C4bpa (C4b-binding protein alpha chain), Rattus norvegicus

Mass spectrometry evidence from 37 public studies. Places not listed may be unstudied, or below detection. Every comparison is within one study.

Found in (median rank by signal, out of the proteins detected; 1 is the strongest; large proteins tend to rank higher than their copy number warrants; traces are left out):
blood plasma [#85 of 230 (3 studies, 82 to 92)]
glomerulus [#440 of 6200 (1 study)]
biotube graft [#290 of 1600 (1 study)]
blood [#300 of 1400 (1 study)]
liver microtissues [#340 of 880 (1 study)]
cerebrospinal fluid [#370 of 990 (1 study)]
liver [#1700 of 3500 (10 studies, middle half 1400 to 2100)]
primitive heart tube [#2500 of 7100 (1 study)]
right atrium [#2400 of 5700 (1 study)]
left atrium [#2400 of 5600 (1 study)]
heart [#2400 of 4500 (6 studies, 1200 to 3000)]
left ventricle [#2600 of 5400 (1 study)]
heart left ventricle [#2100 of 3400 (3 studies, 960 to 2500)]
kidney tubules [#2900 of 5900 (1 study)]
right ventricle [#2700 of 5300 (1 study)]
kidney [#3300 of 7600 (2 studies, 2700 to 4000)]
prostate [#2500 of 3900 (1 study)]
heart primordium [#3500 of 7200 (1 study)]
neurointermediate lobe of pituitary [#3800 of 7400 (2 studies, 3200 to 4400)]
spinal cord [#4900 of 7100 (1 study)]

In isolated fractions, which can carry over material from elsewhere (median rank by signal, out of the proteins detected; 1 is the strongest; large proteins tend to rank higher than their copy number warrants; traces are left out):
blood plasma, depleted of abundant proteins [#200 of 2900 (2 studies, 50 to 340)]
liver, microsomes [#980 of 5400 (1 study)]

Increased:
blood serum of adult rats; Walker 256 tumour-bearing vs healthy control, both sedentary: quantified only in Walker tumour (n=5)
blood serum of adult rats; trained Walker 256 tumour-bearing vs healthy sedentary control: quantified only in Tumour + HIT (n=5)
hearts of young Sprague-Dawley rats, males and females pooled; doxorubicin vs saline: 1.5x (n=6)
left ventricular myocardium of adult male Sprague-Dawley rats; 4 h after 13.5 min ischemia-reperfusion vs early time point, without preconditioning: 5.8x (n=8)
liver of adult female Wistar rats; pregnancy (day 18 of gestation) vs non-pregnant: 1.8x (n=7)
lung tissue of rats; 3 h after oleic acid vs before treatment: 6x (n=3)
lung tissue of rats; 6 h after oleic acid vs before treatment: 4.9x (n=3)
lung tissue of rats; 24 h after oleic acid vs before treatment: 2x (n=3)
T10 spinal cord tissue of adult female rats; spinal cord injury vs sham-operated control: 9.1x (n=3)
spinal cord of adult Sprague-Dawley rats; cryoapplication spinal cord injury site vs intact (15 h): 9.2x (n=2)

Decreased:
left ventricular myocardium of adult male Sprague-Dawley rats; ischemic preconditioning vs no preconditioning, 4 h after reperfusion from 13.5 min ischemia: 4.1x (n=8)

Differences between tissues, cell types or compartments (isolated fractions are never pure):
Rattus norvegicus; tubules vs glomeruli, after ex vivo perifusion: 23x lower (n=3)